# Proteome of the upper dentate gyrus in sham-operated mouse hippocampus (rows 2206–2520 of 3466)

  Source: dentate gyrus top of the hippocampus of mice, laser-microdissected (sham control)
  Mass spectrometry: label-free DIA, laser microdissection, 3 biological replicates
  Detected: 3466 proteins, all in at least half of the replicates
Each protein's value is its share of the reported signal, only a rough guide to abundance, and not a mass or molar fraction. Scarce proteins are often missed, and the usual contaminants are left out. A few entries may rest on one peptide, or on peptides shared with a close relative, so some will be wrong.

{"rank": 2206, "gene": "Nrxn2", "share (ppm)": 37, "detected in": "3/3"}
{"rank": 2207, "gene": "Arih1", "share (ppm)": 37, "detected in": "3/3"}
{"rank": 2208, "gene": "Gpt2", "share (ppm)": 37, "detected in": "2/3"}
{"rank": 2209, "gene": "Acap2", "share (ppm)": 37, "detected in": "3/3"}
{"rank": 2210, "gene": "Cacna1c", "share (ppm)": 37, "detected in": "3/3"}
{"rank": 2211, "gene": "Crkl", "share (ppm)": 36, "detected in": "3/3"}
{"rank": 2212, "gene": "Denr", "share (ppm)": 36, "detected in": "3/3"}
{"rank": 2213, "gene": "Ythdc2", "share (ppm)": 36, "detected in": "3/3"}
{"rank": 2214, "gene": "Mblac2", "share (ppm)": 36, "detected in": "3/3"}
{"rank": 2215, "gene": "Clint1", "share (ppm)": 36, "detected in": "3/3"}
{"rank": 2216, "gene": "Sipa1l3", "share (ppm)": 36, "detected in": "3/3"}
{"rank": 2217, "gene": "Ppp1r2", "share (ppm)": 36, "detected in": "3/3"}
{"rank": 2218, "gene": "Psmd7", "share (ppm)": 36, "detected in": "3/3"}
{"rank": 2219, "gene": "Nup133", "share (ppm)": 36, "detected in": "3/3"}
{"rank": 2220, "gene": "Acot11", "share (ppm)": 36, "detected in": "3/3"}
{"rank": 2221, "gene": "Gstz1", "share (ppm)": 36, "detected in": "3/3"}
{"rank": 2222, "gene": "Gpx4", "share (ppm)": 36, "detected in": "3/3"}
{"rank": 2223, "gene": "Ociad2", "share (ppm)": 36, "detected in": "3/3"}
{"rank": 2224, "gene": "Arfgef1", "share (ppm)": 36, "detected in": "3/3"}
{"rank": 2225, "gene": "Atcay", "share (ppm)": 36, "detected in": "3/3"}
{"rank": 2226, "gene": "Ate1", "share (ppm)": 36, "detected in": "3/3"}
{"rank": 2227, "gene": "Uba3", "share (ppm)": 36, "detected in": "3/3"}
{"rank": 2228, "gene": "Mrps5", "share (ppm)": 36, "detected in": "3/3"}
{"rank": 2229, "gene": "Pnpla8", "share (ppm)": 36, "detected in": "3/3"}
{"rank": 2230, "gene": "Eif3h", "share (ppm)": 36, "detected in": "3/3"}
{"rank": 2231, "gene": "Begain", "share (ppm)": 36, "detected in": "3/3"}
{"rank": 2232, "gene": "Tbrg4", "share (ppm)": 36, "detected in": "3/3"}
{"rank": 2233, "gene": "Pcbp3", "share (ppm)": 36, "detected in": "3/3"}
{"rank": 2234, "gene": "Dnajc5", "share (ppm)": 36, "detected in": "3/3"}
{"rank": 2235, "gene": "Tars2", "share (ppm)": 36, "detected in": "3/3"}
{"rank": 2236, "gene": "Rpl32", "share (ppm)": 36, "detected in": "3/3"}
{"rank": 2237, "gene": "Stk39", "share (ppm)": 36, "detected in": "3/3"}
{"rank": 2238, "gene": "Ctnnd1", "share (ppm)": 36, "detected in": "3/3"}
{"rank": 2239, "gene": "Blvrb", "share (ppm)": 36, "detected in": "3/3"}
{"rank": 2240, "gene": "Sipa1l2", "share (ppm)": 35, "detected in": "3/3"}
{"rank": 2241, "gene": "Fry", "share (ppm)": 35, "detected in": "3/3"}
{"rank": 2242, "gene": "Entpd2", "share (ppm)": 35, "detected in": "3/3"}
{"rank": 2243, "gene": "Trio", "share (ppm)": 35, "detected in": "3/3"}
{"rank": 2244, "gene": "Mars1", "share (ppm)": 35, "detected in": "3/3"}
{"rank": 2245, "gene": "Smpd3", "share (ppm)": 35, "detected in": "3/3"}
{"rank": 2246, "gene": "Pccb", "share (ppm)": 35, "detected in": "3/3"}
{"rank": 2247, "gene": "Preb", "share (ppm)": 35, "detected in": "3/3"}
{"rank": 2248, "gene": "Stx6", "share (ppm)": 35, "detected in": "3/3"}
{"rank": 2249, "gene": "Cpne2", "share (ppm)": 35, "detected in": "3/3"}
{"rank": 2250, "gene": "Spcs2", "share (ppm)": 35, "detected in": "3/3"}
{"rank": 2251, "gene": "Rnmt", "share (ppm)": 35, "detected in": "3/3"}
{"rank": 2252, "gene": "Luc7l2", "share (ppm)": 35, "detected in": "3/3"}
{"rank": 2253, "gene": "Ralyl", "share (ppm)": 35, "detected in": "3/3"}
{"rank": 2254, "gene": "Cyp46a1", "share (ppm)": 35, "detected in": "3/3"}
{"rank": 2255, "gene": "Cryzl1", "share (ppm)": 35, "detected in": "3/3"}
{"rank": 2256, "gene": "Camsap3", "share (ppm)": 35, "detected in": "3/3"}
{"rank": 2257, "gene": "Appl2", "share (ppm)": 35, "detected in": "3/3"}
{"rank": 2258, "gene": "Crocc", "share (ppm)": 35, "detected in": "3/3"}
{"rank": 2259, "gene": "Adcy9", "share (ppm)": 35, "detected in": "3/3"}
{"rank": 2260, "gene": "Carmil2", "share (ppm)": 35, "detected in": "3/3"}
{"rank": 2261, "gene": "Col4a4", "share (ppm)": 35, "detected in": "3/3"}
{"rank": 2262, "gene": "Tinagl1", "share (ppm)": 35, "detected in": "3/3"}
{"rank": 2263, "gene": "Tk2", "share (ppm)": 35, "detected in": "3/3"}
{"rank": 2264, "gene": "Bcl2l2", "share (ppm)": 35, "detected in": "3/3"}
{"rank": 2265, "gene": "Slc7a14", "share (ppm)": 35, "detected in": "3/3"}
{"rank": 2266, "gene": "Trappc9", "share (ppm)": 35, "detected in": "3/3"}
{"rank": 2267, "gene": "Clasp1", "share (ppm)": 35, "detected in": "3/3"}
{"rank": 2268, "gene": "Mrps28", "share (ppm)": 34, "detected in": "3/3"}
{"rank": 2269, "gene": "Mark2", "share (ppm)": 34, "detected in": "3/3"}
{"rank": 2270, "gene": "Plcd1", "share (ppm)": 34, "detected in": "3/3"}
{"rank": 2271, "gene": "Fis1", "share (ppm)": 34, "detected in": "3/3"}
{"rank": 2272, "gene": "Myo6", "share (ppm)": 34, "detected in": "3/3"}
{"rank": 2273, "gene": "Prpf6", "share (ppm)": 34, "detected in": "3/3"}
{"rank": 2274, "gene": "Gys1", "share (ppm)": 34, "detected in": "3/3"}
{"rank": 2275, "gene": "Gfus", "share (ppm)": 34, "detected in": "3/3"}
{"rank": 2276, "gene": "Sf3a2", "share (ppm)": 34, "detected in": "3/3"}
{"rank": 2277, "gene": "Uchl5", "share (ppm)": 34, "detected in": "3/3"}
{"rank": 2278, "gene": "Q91V76", "share (ppm)": 34, "detected in": "3/3"}
{"rank": 2279, "gene": "Bcas1", "share (ppm)": 34, "detected in": "3/3"}
{"rank": 2280, "gene": "Cntn2", "share (ppm)": 34, "detected in": "3/3"}
{"rank": 2281, "gene": "Tmpo", "share (ppm)": 34, "detected in": "3/3"}
{"rank": 2282, "gene": "Ddn", "share (ppm)": 34, "detected in": "3/3"}
{"rank": 2283, "gene": "Clmn", "share (ppm)": 34, "detected in": "3/3"}
{"rank": 2284, "gene": "Emc2", "share (ppm)": 34, "detected in": "3/3"}
{"rank": 2285, "gene": "Fam162a", "share (ppm)": 34, "detected in": "3/3"}
{"rank": 2286, "gene": "Flna", "share (ppm)": 34, "detected in": "3/3"}
{"rank": 2287, "gene": "Diaph1", "share (ppm)": 34, "detected in": "3/3"}
{"rank": 2288, "gene": "Ruvbl1", "share (ppm)": 34, "detected in": "3/3"}
{"rank": 2289, "gene": "Fyn", "share (ppm)": 34, "detected in": "3/3"}
{"rank": 2290, "gene": "Snph", "share (ppm)": 34, "detected in": "3/3"}
{"rank": 2291, "gene": "Elp3", "share (ppm)": 33, "detected in": "3/3"}
{"rank": 2292, "gene": "Coq8a", "share (ppm)": 33, "detected in": "3/3"}
{"rank": 2293, "gene": "Mrpl21", "share (ppm)": 33, "detected in": "3/3"}
{"rank": 2294, "gene": "Cyp7b1", "share (ppm)": 33, "detected in": "3/3"}
{"rank": 2295, "gene": "Coq6", "share (ppm)": 33, "detected in": "3/3"}
{"rank": 2296, "gene": "Dock10", "share (ppm)": 33, "detected in": "3/3"}
{"rank": 2297, "gene": "Mrps7", "share (ppm)": 33, "detected in": "3/3"}
{"rank": 2298, "gene": "Palmd", "share (ppm)": 33, "detected in": "3/3"}
{"rank": 2299, "gene": "Vps53", "share (ppm)": 33, "detected in": "3/3"}
{"rank": 2300, "gene": "Eif2b2", "share (ppm)": 33, "detected in": "3/3"}
{"rank": 2301, "gene": "Mlycd", "share (ppm)": 33, "detected in": "3/3"}
{"rank": 2302, "gene": "Msra", "share (ppm)": 33, "detected in": "3/3"}
{"rank": 2303, "gene": "Nlgn4l", "share (ppm)": 33, "detected in": "3/3"}
{"rank": 2304, "gene": "Afdn", "share (ppm)": 33, "detected in": "3/3"}
{"rank": 2305, "gene": "Clec16a", "share (ppm)": 33, "detected in": "3/3"}
{"rank": 2306, "gene": "Exoc5", "share (ppm)": 33, "detected in": "3/3"}
{"rank": 2307, "gene": "Tm9sf4", "share (ppm)": 33, "detected in": "3/3"}
{"rank": 2308, "gene": "Ephb2", "share (ppm)": 32, "detected in": "3/3"}
{"rank": 2309, "gene": "Tmem33", "share (ppm)": 32, "detected in": "3/3"}
{"rank": 2310, "gene": "Arpin", "share (ppm)": 32, "detected in": "3/3"}
{"rank": 2311, "gene": "Gucy1b1", "share (ppm)": 32, "detected in": "3/3"}
{"rank": 2312, "gene": "Vbp1", "share (ppm)": 32, "detected in": "3/3"}
{"rank": 2313, "gene": "Exoc7", "share (ppm)": 32, "detected in": "3/3"}
{"rank": 2314, "gene": "Aqp4", "share (ppm)": 32, "detected in": "3/3"}
{"rank": 2315, "gene": "Gns", "share (ppm)": 32, "detected in": "3/3"}
{"rank": 2316, "gene": "Naa15", "share (ppm)": 32, "detected in": "3/3"}
{"rank": 2317, "gene": "Tuba8", "share (ppm)": 32, "detected in": "3/3"}
{"rank": 2318, "gene": "Vps4b", "share (ppm)": 32, "detected in": "3/3"}
{"rank": 2319, "gene": "Igf1r", "share (ppm)": 32, "detected in": "3/3"}
{"rank": 2320, "gene": "Sco1", "share (ppm)": 32, "detected in": "3/3"}
{"rank": 2321, "gene": "Rhog", "share (ppm)": 32, "detected in": "3/3"}
{"rank": 2322, "gene": "Cdk5", "share (ppm)": 32, "detected in": "3/3"}
{"rank": 2323, "gene": "Clvs2", "share (ppm)": 32, "detected in": "3/3"}
{"rank": 2324, "gene": "Upf1", "share (ppm)": 32, "detected in": "3/3"}
{"rank": 2325, "gene": "Vti1a", "share (ppm)": 32, "detected in": "3/3"}
{"rank": 2326, "gene": "Tmed2", "share (ppm)": 32, "detected in": "3/3"}
{"rank": 2327, "gene": "Ccdc124", "share (ppm)": 32, "detected in": "3/3"}
{"rank": 2328, "gene": "Cul2", "share (ppm)": 32, "detected in": "3/3"}
{"rank": 2329, "gene": "Gorasp2", "share (ppm)": 32, "detected in": "3/3"}
{"rank": 2330, "gene": "Nova2", "share (ppm)": 32, "detected in": "3/3"}
{"rank": 2331, "gene": "Hdgfl2", "share (ppm)": 32, "detected in": "3/3"}
{"rank": 2332, "gene": "Znf326", "share (ppm)": 32, "detected in": "3/3"}
{"rank": 2333, "gene": "Hdhd3", "share (ppm)": 31, "detected in": "3/3"}
{"rank": 2334, "gene": "Kcnj3", "share (ppm)": 31, "detected in": "3/3"}
{"rank": 2335, "gene": "Fgf13", "share (ppm)": 31, "detected in": "3/3"}
{"rank": 2336, "gene": "Acy1", "share (ppm)": 31, "detected in": "3/3"}
{"rank": 2337, "gene": "Gmppa", "share (ppm)": 31, "detected in": "3/3"}
{"rank": 2338, "gene": "Lman1", "share (ppm)": 31, "detected in": "3/3"}
{"rank": 2339, "gene": "Mta1", "share (ppm)": 31, "detected in": "3/3"}
{"rank": 2340, "gene": "Hdlbp", "share (ppm)": 31, "detected in": "3/3"}
{"rank": 2341, "gene": "Pip5k1a", "share (ppm)": 31, "detected in": "3/3"}
{"rank": 2342, "gene": "Rab3ip", "share (ppm)": 31, "detected in": "3/3"}
{"rank": 2343, "gene": "Camk4", "share (ppm)": 31, "detected in": "3/3"}
{"rank": 2344, "gene": "Mix23", "share (ppm)": 31, "detected in": "3/3"}
{"rank": 2345, "gene": "Shroom2", "share (ppm)": 31, "detected in": "3/3"}
{"rank": 2346, "gene": "Iqcb1", "share (ppm)": 31, "detected in": "3/3"}
{"rank": 2347, "gene": "Abl2", "share (ppm)": 31, "detected in": "3/3"}
{"rank": 2348, "gene": "Fhl2", "share (ppm)": 31, "detected in": "3/3"}
{"rank": 2349, "gene": "Asah1", "share (ppm)": 31, "detected in": "3/3"}
{"rank": 2350, "gene": "Cpd", "share (ppm)": 31, "detected in": "3/3"}
{"rank": 2351, "gene": "Il1rap", "share (ppm)": 31, "detected in": "3/3"}
{"rank": 2352, "gene": "Rangap1", "share (ppm)": 31, "detected in": "3/3"}
{"rank": 2353, "gene": "Creld1", "share (ppm)": 31, "detected in": "3/3"}
{"rank": 2354, "gene": "Reep2", "share (ppm)": 31, "detected in": "3/3"}
{"rank": 2355, "gene": "Rnf14", "share (ppm)": 31, "detected in": "3/3"}
{"rank": 2356, "gene": "Psmd4", "share (ppm)": 31, "detected in": "3/3"}
{"rank": 2357, "gene": "Pym1", "share (ppm)": 31, "detected in": "3/3"}
{"rank": 2358, "gene": "Ndel1", "share (ppm)": 31, "detected in": "3/3"}
{"rank": 2359, "gene": "Cops5", "share (ppm)": 31, "detected in": "3/3"}
{"rank": 2360, "gene": "Vps28", "share (ppm)": 31, "detected in": "3/3"}
{"rank": 2361, "gene": "Pdlim5", "share (ppm)": 31, "detected in": "3/3"}
{"rank": 2362, "gene": "Ctsb", "share (ppm)": 30, "detected in": "3/3"}
{"rank": 2363, "gene": "Dazap1", "share (ppm)": 30, "detected in": "3/3"}
{"rank": 2364, "gene": "Uros", "share (ppm)": 30, "detected in": "3/3"}
{"rank": 2365, "gene": "Exoc6b", "share (ppm)": 30, "detected in": "3/3"}
{"rank": 2366, "gene": "Galk1", "share (ppm)": 30, "detected in": "3/3"}
{"rank": 2367, "gene": "Heatr5b", "share (ppm)": 30, "detected in": "3/3"}
{"rank": 2368, "gene": "Chm", "share (ppm)": 30, "detected in": "3/3"}
{"rank": 2369, "gene": "Cdc5l", "share (ppm)": 30, "detected in": "3/3"}
{"rank": 2370, "gene": "Plcg1", "share (ppm)": 30, "detected in": "3/3"}
{"rank": 2371, "gene": "Nt5c2", "share (ppm)": 30, "detected in": "3/3"}
{"rank": 2372, "gene": "Hint3", "share (ppm)": 30, "detected in": "3/3"}
{"rank": 2373, "gene": "Plcb3", "share (ppm)": 30, "detected in": "3/3"}
{"rank": 2374, "gene": "Rnf214", "share (ppm)": 30, "detected in": "3/3"}
{"rank": 2375, "gene": "Nit2", "share (ppm)": 30, "detected in": "3/3"}
{"rank": 2376, "gene": "Acaca", "share (ppm)": 30, "detected in": "3/3"}
{"rank": 2377, "gene": "Uckl1", "share (ppm)": 30, "detected in": "3/3"}
{"rank": 2378, "gene": "Megf9", "share (ppm)": 30, "detected in": "3/3"}
{"rank": 2379, "gene": "Tbk1", "share (ppm)": 30, "detected in": "3/3"}
{"rank": 2380, "gene": "Efl1", "share (ppm)": 30, "detected in": "3/3"}
{"rank": 2381, "gene": "Cep170", "share (ppm)": 30, "detected in": "3/3"}
{"rank": 2382, "gene": "C2cd4c", "share (ppm)": 30, "detected in": "3/3"}
{"rank": 2383, "gene": "Asns", "share (ppm)": 30, "detected in": "3/3"}
{"rank": 2384, "gene": "Ralgapb", "share (ppm)": 30, "detected in": "3/3"}
{"rank": 2385, "gene": "Ptpn23", "share (ppm)": 30, "detected in": "3/3"}
{"rank": 2386, "gene": "Bzw1", "share (ppm)": 30, "detected in": "3/3"}
{"rank": 2387, "gene": "Impact", "share (ppm)": 30, "detected in": "3/3"}
{"rank": 2388, "gene": "Abcf1", "share (ppm)": 30, "detected in": "3/3"}
{"rank": 2389, "gene": "Ctsa", "share (ppm)": 30, "detected in": "3/3"}
{"rank": 2390, "gene": "Adcy2", "share (ppm)": 29, "detected in": "3/3"}
{"rank": 2391, "gene": "Sf3a1", "share (ppm)": 29, "detected in": "3/3"}
{"rank": 2392, "gene": "Dgkh", "share (ppm)": 29, "detected in": "3/3"}
{"rank": 2393, "gene": "Asap1", "share (ppm)": 29, "detected in": "3/3"}
{"rank": 2394, "gene": "Eif4g3", "share (ppm)": 29, "detected in": "3/3"}
{"rank": 2395, "gene": "Atg7", "share (ppm)": 29, "detected in": "3/3"}
{"rank": 2396, "gene": "Puf60", "share (ppm)": 29, "detected in": "3/3"}
{"rank": 2397, "gene": "Nek6/Nek7", "share (ppm)": 29, "detected in": "3/3"}
{"rank": 2398, "gene": "Inpp5j", "share (ppm)": 29, "detected in": "3/3"}
{"rank": 2399, "gene": "Gdpgp1", "share (ppm)": 29, "detected in": "3/3"}
{"rank": 2400, "gene": "Gapvd1", "share (ppm)": 29, "detected in": "3/3"}
{"rank": 2401, "gene": "Oxsr1", "share (ppm)": 29, "detected in": "3/3"}
{"rank": 2402, "gene": "Tbc1d24", "share (ppm)": 29, "detected in": "3/3"}
{"rank": 2403, "gene": "Sh2d5", "share (ppm)": 29, "detected in": "3/3"}
{"rank": 2404, "gene": "Snrpb2", "share (ppm)": 29, "detected in": "2/3"}
{"rank": 2405, "gene": "Calcoco1", "share (ppm)": 29, "detected in": "3/3"}
{"rank": 2406, "gene": "Pdcd5", "share (ppm)": 29, "detected in": "3/3"}
{"rank": 2407, "gene": "Rtn4rl2", "share (ppm)": 29, "detected in": "3/3"}
{"rank": 2408, "gene": "Ipo4", "share (ppm)": 29, "detected in": "3/3"}
{"rank": 2409, "gene": "Sorbs2", "share (ppm)": 29, "detected in": "3/3"}
{"rank": 2410, "gene": "Mrps30", "share (ppm)": 29, "detected in": "3/3"}
{"rank": 2411, "gene": "Mrpl4", "share (ppm)": 29, "detected in": "3/3"}
{"rank": 2412, "gene": "Cnr1", "share (ppm)": 29, "detected in": "3/3"}
{"rank": 2413, "gene": "Abcb1a", "share (ppm)": 29, "detected in": "3/3"}
{"rank": 2414, "gene": "Aplp1", "share (ppm)": 29, "detected in": "3/3"}
{"rank": 2415, "gene": "Dctn5", "share (ppm)": 28, "detected in": "3/3"}
{"rank": 2416, "gene": "Csnk1g2/Csnk1g3", "share (ppm)": 28, "detected in": "3/3"}
{"rank": 2417, "gene": "Rem2", "share (ppm)": 28, "detected in": "3/3"}
{"rank": 2418, "gene": "Mtor", "share (ppm)": 28, "detected in": "3/3"}
{"rank": 2419, "gene": "Dcps", "share (ppm)": 28, "detected in": "3/3"}
{"rank": 2420, "gene": "Fibp", "share (ppm)": 28, "detected in": "3/3"}
{"rank": 2421, "gene": "Calu", "share (ppm)": 28, "detected in": "3/3"}
{"rank": 2422, "gene": "Tmem160", "share (ppm)": 28, "detected in": "3/3"}
{"rank": 2423, "gene": "Ctps1", "share (ppm)": 28, "detected in": "3/3"}
{"rank": 2424, "gene": "Mrtfb", "share (ppm)": 28, "detected in": "3/3"}
{"rank": 2425, "gene": "Bmerb1", "share (ppm)": 28, "detected in": "3/3"}
{"rank": 2426, "gene": "Gba2", "share (ppm)": 28, "detected in": "3/3"}
{"rank": 2427, "gene": "Gpcpd1", "share (ppm)": 28, "detected in": "3/3"}
{"rank": 2428, "gene": "Faf1", "share (ppm)": 28, "detected in": "3/3"}
{"rank": 2429, "gene": "Rheb", "share (ppm)": 28, "detected in": "3/3"}
{"rank": 2430, "gene": "Entpd1", "share (ppm)": 28, "detected in": "2/3"}
{"rank": 2431, "gene": "Grm7", "share (ppm)": 28, "detected in": "3/3"}
{"rank": 2432, "gene": "Pi4k2a", "share (ppm)": 28, "detected in": "3/3"}
{"rank": 2433, "gene": "Numb", "share (ppm)": 28, "detected in": "2/3"}
{"rank": 2434, "gene": "Top2b", "share (ppm)": 28, "detected in": "3/3"}
{"rank": 2435, "gene": "Paox", "share (ppm)": 28, "detected in": "3/3"}
{"rank": 2436, "gene": "Ipo5", "share (ppm)": 28, "detected in": "3/3"}
{"rank": 2437, "gene": "Foxk1", "share (ppm)": 28, "detected in": "3/3"}
{"rank": 2438, "gene": "Nop58", "share (ppm)": 28, "detected in": "3/3"}
{"rank": 2439, "gene": "Bcr", "share (ppm)": 28, "detected in": "3/3"}
{"rank": 2440, "gene": "Mrps23", "share (ppm)": 28, "detected in": "3/3"}
{"rank": 2441, "gene": "Prps2", "share (ppm)": 28, "detected in": "3/3"}
{"rank": 2442, "gene": "Stam", "share (ppm)": 28, "detected in": "3/3"}
{"rank": 2443, "gene": "Mpp3", "share (ppm)": 28, "detected in": "3/3"}
{"rank": 2444, "gene": "Dgki", "share (ppm)": 28, "detected in": "3/3"}
{"rank": 2445, "gene": "Slc12a2", "share (ppm)": 27, "detected in": "3/3"}
{"rank": 2446, "gene": "Aprt", "share (ppm)": 27, "detected in": "3/3"}
{"rank": 2447, "gene": "Sirt5", "share (ppm)": 27, "detected in": "2/3"}
{"rank": 2448, "gene": "Habp4", "share (ppm)": 27, "detected in": "3/3"}
{"rank": 2449, "gene": "Cluh", "share (ppm)": 27, "detected in": "3/3"}
{"rank": 2450, "gene": "Anxa4", "share (ppm)": 27, "detected in": "3/3"}
{"rank": 2451, "gene": "Ralgapa1", "share (ppm)": 27, "detected in": "3/3"}
{"rank": 2452, "gene": "Gfra2", "share (ppm)": 27, "detected in": "3/3"}
{"rank": 2453, "gene": "Comtd1", "share (ppm)": 27, "detected in": "3/3"}
{"rank": 2454, "gene": "Avl9", "share (ppm)": 27, "detected in": "3/3"}
{"rank": 2455, "gene": "Trnt1", "share (ppm)": 27, "detected in": "3/3"}
{"rank": 2456, "gene": "Ppif", "share (ppm)": 27, "detected in": "3/3"}
{"rank": 2457, "gene": "Padi2", "share (ppm)": 27, "detected in": "3/3"}
{"rank": 2458, "gene": "Ndufaf3", "share (ppm)": 27, "detected in": "3/3"}
{"rank": 2459, "gene": "Vcpip1", "share (ppm)": 27, "detected in": "3/3"}
{"rank": 2460, "gene": "Pten", "share (ppm)": 27, "detected in": "3/3"}
{"rank": 2461, "gene": "Slc20a1", "share (ppm)": 27, "detected in": "3/3"}
{"rank": 2462, "gene": "Lman2l", "share (ppm)": 27, "detected in": "3/3"}
{"rank": 2463, "gene": "Nxt2/Nxt1", "share (ppm)": 27, "detected in": "3/3"}
{"rank": 2464, "gene": "Ccdc6", "share (ppm)": 27, "detected in": "3/3"}
{"rank": 2465, "gene": "Osbpl8", "share (ppm)": 27, "detected in": "3/3"}
{"rank": 2466, "gene": "Dnaja4", "share (ppm)": 27, "detected in": "3/3"}
{"rank": 2467, "gene": "Sec23b", "share (ppm)": 27, "detected in": "3/3"}
{"rank": 2468, "gene": "Rptor", "share (ppm)": 27, "detected in": "3/3"}
{"rank": 2469, "gene": "Gtpbp1", "share (ppm)": 27, "detected in": "3/3"}
{"rank": 2470, "gene": "Nup54", "share (ppm)": 27, "detected in": "2/3"}
{"rank": 2471, "gene": "Sec61b", "share (ppm)": 27, "detected in": "3/3"}
{"rank": 2472, "gene": "Arfgap1", "share (ppm)": 26, "detected in": "3/3"}
{"rank": 2473, "gene": "Mpi", "share (ppm)": 26, "detected in": "2/3"}
{"rank": 2474, "gene": "Rab12", "share (ppm)": 26, "detected in": "3/3"}
{"rank": 2475, "gene": "Agpat1", "share (ppm)": 26, "detected in": "3/3"}
{"rank": 2476, "gene": "Uba5", "share (ppm)": 26, "detected in": "3/3"}
{"rank": 2477, "gene": "Alg2", "share (ppm)": 26, "detected in": "3/3"}
{"rank": 2478, "gene": "Kpna1", "share (ppm)": 26, "detected in": "3/3"}
{"rank": 2479, "gene": "Map7", "share (ppm)": 26, "detected in": "3/3"}
{"rank": 2480, "gene": "Gstk1", "share (ppm)": 26, "detected in": "3/3"}
{"rank": 2481, "gene": "Lman2", "share (ppm)": 26, "detected in": "3/3"}
{"rank": 2482, "gene": "Acp1", "share (ppm)": 26, "detected in": "3/3"}
{"rank": 2483, "gene": "Rnf7", "share (ppm)": 26, "detected in": "3/3"}
{"rank": 2484, "gene": "Stom", "share (ppm)": 26, "detected in": "3/3"}
{"rank": 2485, "gene": "Dlgap4", "share (ppm)": 26, "detected in": "3/3"}
{"rank": 2486, "gene": "Arl15", "share (ppm)": 26, "detected in": "3/3"}
{"rank": 2487, "gene": "Lrp1b", "share (ppm)": 26, "detected in": "3/3"}
{"rank": 2488, "gene": "Stk26", "share (ppm)": 26, "detected in": "3/3"}
{"rank": 2489, "gene": "Zranb2", "share (ppm)": 26, "detected in": "2/3"}
{"rank": 2490, "gene": "Tmem167a", "share (ppm)": 26, "detected in": "2/3"}
{"rank": 2491, "gene": "Lrrc40", "share (ppm)": 26, "detected in": "3/3"}
{"rank": 2492, "gene": "Dpy30", "share (ppm)": 26, "detected in": "3/3"}
{"rank": 2493, "gene": "Eml4", "share (ppm)": 26, "detected in": "3/3"}
{"rank": 2494, "gene": "Hdac6", "share (ppm)": 26, "detected in": "3/3"}
{"rank": 2495, "gene": "Dgkd", "share (ppm)": 26, "detected in": "2/3"}
{"rank": 2496, "gene": "Cad", "share (ppm)": 26, "detected in": "3/3"}
{"rank": 2497, "gene": "Gnb4", "share (ppm)": 26, "detected in": "3/3"}
{"rank": 2498, "gene": "Gskip", "share (ppm)": 26, "detected in": "3/3"}
{"rank": 2499, "gene": "Vars2", "share (ppm)": 26, "detected in": "3/3"}
{"rank": 2500, "gene": "Hacd2", "share (ppm)": 25, "detected in": "3/3"}
{"rank": 2501, "gene": "Slc6a7", "share (ppm)": 25, "detected in": "3/3"}
{"rank": 2502, "gene": "Cpsf7", "share (ppm)": 25, "detected in": "3/3"}
{"rank": 2503, "gene": "Kiaa1671", "share (ppm)": 25, "detected in": "3/3"}
{"rank": 2504, "gene": "Cpq", "share (ppm)": 25, "detected in": "3/3"}
{"rank": 2505, "gene": "Fkbp3", "share (ppm)": 25, "detected in": "3/3"}
{"rank": 2506, "gene": "Taco1", "share (ppm)": 25, "detected in": "3/3"}
{"rank": 2507, "gene": "Rin1", "share (ppm)": 25, "detected in": "3/3"}
{"rank": 2508, "gene": "Trim46", "share (ppm)": 25, "detected in": "3/3"}
{"rank": 2509, "gene": "Cyp2d11", "share (ppm)": 25, "detected in": "3/3"}
{"rank": 2510, "gene": "Glg1", "share (ppm)": 25, "detected in": "3/3"}
{"rank": 2511, "gene": "Aplp2", "share (ppm)": 25, "detected in": "3/3"}
{"rank": 2512, "gene": "Dbndd2", "share (ppm)": 25, "detected in": "3/3"}
{"rank": 2513, "gene": "Slc2a13", "share (ppm)": 25, "detected in": "3/3"}
{"rank": 2514, "gene": "Htatsf1", "share (ppm)": 25, "detected in": "3/3"}
{"rank": 2515, "gene": "Tmem30a", "share (ppm)": 25, "detected in": "2/3"}
{"rank": 2516, "gene": "Cdh11", "share (ppm)": 25, "detected in": "3/3"}
{"rank": 2517, "gene": "Isoc1", "share (ppm)": 25, "detected in": "3/3"}
{"rank": 2518, "gene": "Fcsk", "share (ppm)": 25, "detected in": "3/3"}
{"rank": 2519, "gene": "Pafah1b3", "share (ppm)": 25, "detected in": "3/3"}
{"rank": 2520, "gene": "Ythdf1", "share (ppm)": 25, "detected in": "3/3"}